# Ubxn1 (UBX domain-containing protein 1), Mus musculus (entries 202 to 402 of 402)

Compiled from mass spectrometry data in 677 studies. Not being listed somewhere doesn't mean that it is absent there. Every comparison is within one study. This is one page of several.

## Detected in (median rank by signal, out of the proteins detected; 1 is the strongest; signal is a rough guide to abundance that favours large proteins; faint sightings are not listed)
  quadriceps muscle  rank 1500 of 3100 (3 studies, 1100 to 1800)
  thalamus  rank 2600 of 8800 (1 study)
  E0771 cells  rank 2100 of 6000 (1 study)
  bone marrow-derived macrophages (Mus musculus with Mycobacterium avium)  rank 1300 of 2100 (1 study)
  pancreatic islets  rank 2100 of 5900 (5 studies, 1600 to 2300)
  MIN6 cells  rank 1500 of 3000 (1 study)
  naive CD8+ T cells  rank 1900 of 4700 (2 studies, 1700 to 2200)
  embryo head  rank 2500 of 7400 (1 study)
  cecum  rank 1900 of 4200 (1 study)
  bone marrow monocytes  rank 1800 of 4100 (1 study)
  cortical neurons (Mus musculus with West Nile virus)  rank 2000 of 4800 (1 study)
  forepaw  rank 1700 of 3500 (1 study)
  pancreas  rank 2500 of 7400 (2 studies, 2300 to 2700)
  mini-oocytes  rank 2300 of 6000 (1 study)
  lung tumor-derived cells  rank 1200 of 1800 (1 study)
  1-cell embryo  rank 1500 of 2500 (1 study)
  olfactory bulb  rank 1800 of 3600 (3 studies, 1200 to 3000)
  IMG microglial cells  rank 2600 of 7700 (2 studies, 2100 to 3200)
  reprogrammed hepatocytes  rank 1800 of 3800 (1 study)
  colon epithelial cells  rank 2500 of 6800 (3 studies, 870 to 2700)
  cortical cultures  rank 1500 of 2700 (2 studies, 260 to 2800)
  colon  rank 2100 of 4800 (7 studies, 1100 to 2900)
  activated splenocytes  rank 2100 of 5000 (1 study)
  hippocampal neurons  rank 2600 of 7300 (2 studies, 2200 to 3000)
  B cells  rank 2400 of 6000 (3 studies, 1900 to 3500)
  brain  rank 2200 of 5100 (37 studies, middle half 1600 to 2700)
  intestinal epithelial cells  rank 2600 of 7300 (1 study)
  alveolar macrophages  rank 1900 of 4000 (1 study)
  cortical astrocytes  rank 1900 of 3900 (2 studies, 800 to 3000)
  cortico-hippocampal neurons  rank 1900 of 3800 (1 study)
  lung fibroblasts  rank 2600 of 7100 (1 study)
  brain endothelial cells  rank 2000 of 4300 (5 studies, 1600 to 3100)
  astrocytes  rank 2600 of 6800 (2 studies, 1400 to 3800)
  cardiomyocytes  rank 2400 of 5800 (2 studies, 1300 to 3500)
  bone marrow-derived dendritic cells  rank 1800 of 3200 (1 study)
  LLC cells  rank 2300 of 5500 (1 study)
  peritoneal exudate cells  rank 2200 of 4700 (1 study)
  abscess interface (Mus musculus with Staphylococcus aureus)  rank 1500 of 2200 (1 study)
  T-cell blasts  rank 2100 of 4100 (1 study)
  preosteoclasts  rank 2400 of 5600 (1 study)
  NSC-34 cells  rank 2600 of 6300 (1 study)
  Pfa1 cells  rank 2100 of 4100 (1 study)
  corpus callosum  rank 2400 of 5100 (2 studies, 2100 to 2600)
  frontal cortex  rank 2400 of 5400 (2 studies, 1700 to 3200)
  back skin  rank 2000 of 3600 (1 study)
  ML-1 cells  rank 2800 of 7000 (1 study)
  spinal cord stem cell cultures  rank 2400 of 4900 (1 study)
  MH22a cells  rank 2700 of 6300 (1 study)
  cultured hippocampal neurons  rank 2300 of 4400 (1 study)
  prefrontal cortex  rank 2600 of 5700 (2 studies, 2200 to 3000)
  alveolar type 2 cells  rank 2100 of 3700 (1 study)
  spinal cord  rank 2000 of 3400 (4 studies, 1000 to 2100)
  calvaria  rank 2400 of 4600 (1 study)
  spinal cord neural stem cells  rank 2600 of 5400 (1 study)
  liver sinusoidal endothelial cells  rank 2900 of 6500 (1 study)
  heart infarct border zone  rank 2000 of 2900 (1 study)
  preCFU-E bone marrow progenitors  rank 2400 of 4400 (1 study)
  lung neutrophils  rank 2300 of 4000 (2 studies, 2000 to 2600)
  C2C12 cells  rank 2900 of 6100 (2 studies, 2100 to 3700)
  striatum  rank 2800 of 5700 (7 studies, 1500 to 3900)
  cortical GFP-negative cells  rank 2400 of 3900 (2 studies, 2200 to 2500)
  liver endothelial cells  rank 2400 of 4100 (1 study)
  bone marrow neutrophils  rank 2400 of 4000 (3 studies, 990 to 2600)
  forebrain  rank 3300 of 7600 (1 study)
  mesangial cells  rank 2200 of 3500 (1 study)
  blood myeloid cells  rank 2900 of 6000 (1 study)
  N9 microglia  rank 3000 of 6300 (1 study)
  peritoneal mast cells  rank 2600 of 4700 (1 study)
  C2C12 myotubes  rank 2300 of 3800 (3 studies, 2300 to 3200)
  tendon  rank 2300 of 3600 (1 study)
  pericytes  rank 2700 of 5000 (1 study)
  diaphragm  rank 3000 of 6100 (1 study)
  liver-recruited macrophages  rank 2600 of 4600 (1 study)
  preMegE bone marrow progenitors  rank 2500 of 4200 (1 study)
  colon epithelium (Mus musculus with Citrobacter rodentium)  rank 3200 of 6300 (1 study)
  mixed forebrain culture  rank 2300 of 3300 (1 study)
  small intestine epithelium  rank 2700 of 4200 (2 studies, 2300 to 3100)
  gonadal adipose tissue  rank 3400 of 6400 (1 study)
  primary neurons  rank 4200 of 9200 (1 study)
  cortical cultures (Mus musculus with Human alphaherpesvirus 1)  rank 2800 of 4100 (1 study)
  thoracic aorta  rank 4000 of 7900 (1 study)
  primary myoblasts  rank 3200 of 5000 (2 studies, 2800 to 3500)
  small intestine  rank 3500 of 6000 (2 studies, 3000 to 4100)
  colon (Mus musculus with Citrobacter rodentium)  rank 3200 of 4700 (1 study)
  B16 cells  rank 3500 of 5600 (1 study)
  cancer-associated fibroblasts  rank 3600 of 5500 (1 study)
  large intestine  rank 4200 of 7300 (1 study)
  glomeruli  rank 4900 of 9700 (1 study)

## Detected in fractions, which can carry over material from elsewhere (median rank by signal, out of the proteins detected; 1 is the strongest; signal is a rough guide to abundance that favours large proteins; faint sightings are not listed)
  iKras PDAC cells, OOPS organic phase  rank 250 of 2600 (1 study)
  gonadal white adipocytes, culture medium  rank 580 of 6900 (1 study)
  small intestinal epithelial cells, cytosol  rank 660 of 4900 (1 study)
  mesothelial cells, cytosol  rank 620 of 4200 (1 study)
  liver, extracellular matrix  rank 600 of 2800 (1 study)
  embryonic stem cells, cytosol  rank 660 of 3300 (1 study)
  kidney, nuclear extract  rank 1000 of 7200 (1 study)
  bone marrow neutrophils, neutrophil extracellular traps  rank 830 of 4600 (1 study)
  liver, post-nuclear supernatant  rank 780 of 3800 (1 study)
  cerebral cortex, cytosol  rank 1200 of 8200 (1 study)
  early differentiated embryonic stem cells, chromatin  rank 840 of 4200 (1 study)
  embryonic stem cells, chromatin  rank 780 of 3500 (3 studies, 700 to 1100)
  bone marrow neutrophils, neutrophil extracellular traps (Mus musculus with SFTS virus)  rank 880 of 4200 (1 study)
  hippocampus, cytosol  rank 1200 of 7800 (1 study)
  epiblast stem cells, chromatin  rank 870 of 4000 (1 study)
  stem cells, chromatin  rank 950 of 4300 (1 study)
  liver, nuclear extract  rank 1200 of 6500 (1 study)
  bone marrow, cytoplasm  rank 1300 of 7300 (1 study)
  embryonic stem cells, nucleus  rank 1100 of 5400 (2 studies, 290 to 1900)
  frontal cortex, synaptosomes  rank 850 of 3000 (1 study)
  hepatic stellate cells, cytosol  rank 910 of 3100 (1 study)
  cortical neuron neurites, neurites  rank 1100 of 4500 (1 study)
  lung, nuclear extract  rank 1400 of 7400 (1 study)
  cortical neuron soma, soma  rank 1400 of 5800 (1 study)
  MH-S cells, extracellular vesicles  rank 1200 of 4300 (1 study)
  heart left ventricle, soluble fraction  rank 1600 of 5500 (1 study)
  pluripotent stem cells, chromatin  rank 1700 of 5600 (1 study)
  liver, cytoplasm  rank 1900 of 6600 (1 study)
  cerebral cortex, synaptosomes  rank 2300 of 8100 (1 study)
  bone marrow, membranes  rank 2600 of 8900 (1 study)

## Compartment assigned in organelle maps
  cytoplasm  liver

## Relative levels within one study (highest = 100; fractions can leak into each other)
  glomerular endothelial cells 100, podocytes 54, mesangial cells 49
  thymus 100, spleen 75
  blastocyst 100, morula 99, 8-cell embryo 62, 4-cell embryo 44, down to MII oocytes 34
  liver 100, skeletal muscle 99, heart 78, bone marrow 55, down to large intestine 28
  fractions of neural stem cells: cytosol 100, whole 48, nucleus 11
  fractions of 4T1 cells: large extracellular vesicles 100, small extracellular vesicles 58, blebbisomes 50, 2800 g pellet 46

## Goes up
  conditioned medium of lethally irradiated mouse 3T3-J2 fibroblast feeder cells; low-quality vs standard-quality feeder layer, medium at 6 h: quantified only in LQ 6 h (n=3)
  conditioned medium of lethally irradiated mouse 3T3-J2 fibroblast feeder cells; low-quality vs standard-quality feeder layer, medium at 16 h: 11× (n=3)
  primary B cells from mouse lymph nodes, activated in culture; LPS + IL-4 stimulation vs naive: 2× (n=3)
  primary B cells from mouse lymph nodes, activated in culture; rapamycin vs no rapamycin, both with anti-IgM + anti-CD40 + IL-4: 1.6× (n=3)
  primary B cells from mouse lymph nodes; activated vs naive: 1.7× (n=3)
  CD19+ B cells sorted from lymph nodes of adult C57BL/6 mice; LPS and IL-4 (24 h) vs naive: 1.6× (n=3)
  B cells purified from lymph nodes of adult C57BL/6 mice; anti-CD40 + IL-4 (40 h) vs naive: 1.5× (n=3)
  B cells purified from lymph nodes of adult C57BL/6 mice; anti-IgM + anti-CD40 + IL-4 (40 h) vs naive: 1.6× (n=3)
  B cells purified from lymph nodes of adult C57BL/6 mice; anti-IgM + IL-4 (40 h) vs naive: 1.8× (n=3)
  blastocysts from C57BL/6J female x PWK/PhJ male mice, cultured in vitro from 8-cell embryos vs full-grown oocytes of C57BL/6J female mice; blastocyst vs full-grown oocyte: 3.5× (n=2)
  bone marrow-derived macrophages from C57BL/6 mice differentiated in culture with M-CSF; PGN4.9 nanoadjuvant vs no nanoadjuvant, in IL-4-polarised macrophages: 5.1× (n=3)
  chromatin purified by SPACE from 46C mouse embryonic stem cells; 2i + LIF medium vs serum + LIF medium: 1.6× (n=2)
  epididymal visceral white adipose tissue of mice; 8 weeks high-fat diet vs 8 weeks regular chow: 2.8× (n=5)
  epididymal visceral white adipose tissue of mice; 4 weeks high-fat diet then 4 weeks chow vs 8 weeks regular chow: 2.1× (n=5)
  medium conditioned for 24 h by gonadal white adipose tissue adipocytes from high-fat-diet-fed mice; medium from Atg7 knockout adipocytes vs medium from wild type adipocytes, both on high-fat diet: 1.6× (n=4)
  heart tissue of mice; heterozygous Chchd10 mutant knock-in vs wild type: 2× (n=4)
  heart of young mice; cardiac-specific Cox10 knockout vs wild type: 1.7× (n=5)
  whole lenses of postnatal day 30 C57BL/6J mice vs whole lenses of postnatal day 1 C57BL/6J mice; postnatal day 30 vs postnatal day 1, wild type: 1.5× (n=3)
  cytoplasmic fraction of livers from 3-month-old C57BL/6 mice; hepatocyte-specific Atg7 knockout vs control: 1.7×
  mouse MH22a hepatoma cells; tirapazamine-resistant subline (kept in 5 µM tirapazamine) vs parental line: 1.3× (n=3)
  mouse oocytes and pre-implantation embryos, zona pellucida removed; morula vs 8-cell embryo: quantified only in Morula (n=2)

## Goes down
  EpCAM+ colonic epithelial cells sorted from distal colon of C57BL/6 mice; wild-type C. rodentium-attached cells (6 dpi) vs uninfected: 2.5× (n=3)
  EpCAM+ colonic epithelial cells sorted from distal colon of C57BL/6 mice; CRM12 C. rodentium-attached cells (6 dpi) vs uninfected: 2.4× (n=3)
  EpCAM+ colonic epithelial cells sorted from distal colon of C57BL/6 mice; C. rodentium-attached vs non-attached cells, wild-type infection at 6 dpi: 1.4× (n=3)
  EpCAM+ colonic epithelial cells sorted from distal colon of C57BL/6 mice; C. rodentium-attached vs non-attached cells, CRM12 infection at 6 dpi: 1.6× (n=3)
  mouse embryonic fibroblasts and early iPSC colonies during reprogramming with Yamanaka factors; CYLD-deficient vs wild-type, day 4 of reprogramming: 1.8× (n=3)
  mouse EPP2 pancreatic cancer cells with doxycycline-induced Cas9; Elp3 knockout vs control, both DMSO: 1.7× (n=5)
  mouse EPP2 pancreatic cancer cells with doxycycline-induced Cas9; Elp3 knockout vs control, both with 50 nM rapamycin: 1.9× (n=5)
  mouse embryonic stem cell-derived gastruloids; 72 h vs 0 h: 1.6× (n=3)
  mouse embryonic stem cell-derived gastruloids; 96 h vs 0 h: 1.6× (n=3)
  mouse embryonic stem cell-derived gastruloids; 120 h vs 0 h: 1.5× (n=3)
  mouse embryonic fibroblast (MEF) cells; osmotic stress (sucrose 450 mosm/L, 24 h) vs control medium, both mock transfected: 1.7× (n=5)
  CD11b-positive microglia isolated from cerebrum of mice; APP NL-G-F knock-in vs wild type, 12 months old: 1.7× (n=3)
  oocyte-like cells (mini-oocytes) induced in culture from mouse embryonic stem cells vs fully grown oocytes collected from ovaries of mice; 4F mini-oocytes (day 21) vs in vivo fully grown oocytes: 1.7× (n=3)
  mouse NIH-3T3 fibroblasts; valinomycin with oleic acid vs valinomycin alone: 1.8× (n=3)
  primary hepatocytes isolated from liver of adult male C57BL/6NTac mice and 2D-cultured vs liver of adult male C57BL/6NTac mice; 24 h 2D culture of primary hepatocytes vs whole liver: 3.3× (n=8)
  subcutaneous white adipose tissue of adult male C57BL/6 mice; high-fat diet in low responders vs control diet: 1.7× (n=5)

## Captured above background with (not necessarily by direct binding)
  anti-FLAG pull-downs from crosslinked chromatin of mouse embryonic stem cells; Morc3-3xFLAG pull-down vs untagged control pull-down: quantified only in Morc3-FLAG (n=3)
  anti-FLAG pull-downs from crosslinked chromatin of mouse embryonic stem cells; wild-type Morc3-3xFLAG rescue pull-down vs untagged control pull-down: quantified only in Morc3 wt rescue (n=3)
  anti-PROX1 and control IgG chromatin pull-downs from crosslinked nuclear extracts of liver of adult C57BL/6N mice; PROX1 pull-down vs control IgG: 2.5× (n=4)
  streptavidin pull-downs from mouse N2a cells stably expressing myc-APEX2-CCNF; APEX2-CCNF biotinylation with biotin-phenol vs without biotin-phenol: quantified only in with biotin-phenol (n=3)
  anti-HA lysosome immunoprecipitates from mouse Neuro-2a neuroblastoma cells; TMEM192-3xHA anti-HA LysoIP vs untagged background, cells expressing human APOE3: 41× (n=3)

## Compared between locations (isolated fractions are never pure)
  Mus musculus; liver vs brain: 1.6× higher (n=2)
  Mus musculus; mesangial cells vs endothelial cells: 2× lower (n=5)
  mouse neural stem cells; nucleus vs whole cell input: 4.2× lower (n=4)
  mouse neural stem cells; nucleus vs cytosol: 9.1× lower (n=4)
  Mus musculus; podocytes vs endothelial cells: 1.9× lower (n=5)
  Mus musculus; epithelial cell-enriched fraction vs whole jejunum tissue: 1.6× lower (n=9)
  Mus musculus T-cell blasts; TIS vs parental cell lysate: 3× lower (n=3)
  soleus muscle of mice, dissected into parts; tendon vs central muscle: 2.7× lower (n=4)
  soleus muscle of mice, dissected into parts; tendon vs muscle-tendon junction: 2× lower (n=4)

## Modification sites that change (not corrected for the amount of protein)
  S182 phosphorylation (Q922Y1): cortex of 4-6 week-old mice; TrkC D240A;D242A knock-in vs wild type: 1.4× higher (n=4)
  S187 phosphorylation (Q922Y1): mouse 3T3-L1 adipocytes differentiated in culture; insulin (100 nM, 10 min) vs no insulin, in control cells: 4.1× higher (n=6)
  S187 phosphorylation (Q922Y1): mouse 3T3-L1 adipocytes differentiated in culture; insulin (100 nM, 10 min) vs no insulin, in MPQ-treated cells: quantified only in MPQ insulin (n=4)
  S187 phosphorylation (Q922Y1): mouse 3T3-L1 adipocytes differentiated in culture; chronic insulin vs untreated, both insulin-stimulated: 5.4× lower (n=4)
  S188 phosphorylation (Q922Y1): mouse 3T3-L1 adipocytes differentiated in culture; insulin (100 nM, 10 min) vs no insulin, in dexamethasone-treated cells: 4.7× higher (n=4)
  S199 phosphorylation (Q922Y1): 3T3-L1 adipocytes differentiated in culture from fibroblasts; BCNU and auranofin (2 h) vs untreated, both without insulin: 2.3× higher (n=4)
  S199 phosphorylation (Q922Y1): mouse 3T3-L1 adipocytes differentiated in culture; chronic insulin vs untreated, both insulin-stimulated: 2.8× lower (n=4)
  S200 phosphorylation (Q922Y1): mouse 3T3-L1 adipocytes differentiated in culture; insulin (100 nM, 10 min) vs no insulin, in control cells: 3.8× higher (n=6)
  S200 phosphorylation (Q922Y1): mouse 3T3-L1 adipocytes differentiated in culture; insulin (100 nM, 10 min) vs no insulin, in MPQ-treated cells: 4.2× higher (n=4)
  S200 phosphorylation (Q922Y1): mouse 3T3-L1 adipocytes differentiated in culture; insulin (100 nM, 10 min) vs no insulin, in antimycin A-treated cells: 2.2× higher (n=4)
  S200 phosphorylation (Q922Y1): mouse 3T3-L1 adipocytes differentiated in culture; chronic insulin vs untreated, both insulin-stimulated: 2.1× lower (n=4)
  S200 phosphorylation (Q922Y1): mouse 3T3-L1 adipocytes differentiated in culture; antimycin A vs untreated, both insulin-stimulated: 1.5× lower (n=4)
  S200 phosphorylation (Q922Y1): quiescent primary lung fibroblasts from mice, grown to confluence in culture; 32 °C vs 37 °C, both in 350 mOsm/l medium: 1.5× lower (n=2)
  S200 phosphorylation (Q922Y1): mouse NIH3T3 cell clones stably expressing human Erk1; day 3 vs day 1 after plating, wild-type Erk1: 2× lower (n=3)
  S200 phosphorylation (Q922Y1): mouse NIH3T3 cell clones stably expressing human Erk1; day 3 vs day 1 after plating, Erk1 R84H: 1.8× lower (n=3)
  S270 phosphorylation (Q922Y1): mouse 3T3-L1 adipocytes differentiated in culture; dexamethasone vs untreated, both insulin-stimulated: 2.4× higher (n=4)
  S270 phosphorylation (Q922Y1): mouse 3T3-L1 adipocytes differentiated in culture; antimycin A vs untreated, both insulin-stimulated: 2.7× higher (n=4)
  S270 phosphorylation (Q922Y1): mouse 3T3-L1 adipocytes differentiated in culture; dexamethasone vs untreated, both unstimulated: 2.2× higher (n=4)
  S270 phosphorylation (Q922Y1): mouse 3T3-L1 adipocytes differentiated in culture; TNF vs untreated, both unstimulated: 2× higher (n=4)
  S270 phosphorylation (Q922Y1): mouse 3T3-L1 adipocytes differentiated in culture; antimycin A vs untreated, both unstimulated: 3.3× higher (n=4)
  T192 phosphorylation (Q922Y1): mouse 3T3-L1 adipocytes differentiated in culture; insulin (100 nM, 10 min) vs no insulin, in control cells: 6.4× higher (n=6)
  T192 phosphorylation (Q922Y1): mouse 3T3-L1 adipocytes differentiated in culture; insulin (100 nM, 10 min) vs no insulin, in MPQ-treated cells: 8.5× higher (n=4)
  T192 phosphorylation (Q922Y1): mouse 3T3-L1 adipocytes differentiated in culture; chronic insulin vs untreated, both insulin-stimulated: 5× lower (n=4)
  T192 phosphorylation (Q922Y1): mouse 3T3-L1 adipocytes differentiated in culture; TNF vs untreated, both insulin-stimulated: 2.9× lower (n=4)
  T65 phosphorylation (Q922Y1): mouse Ba/F3 cells expressing FLT3-ITD with the insertion in the juxtamembrane domain; quizartinib (24 h) vs untreated: 2× higher (n=4)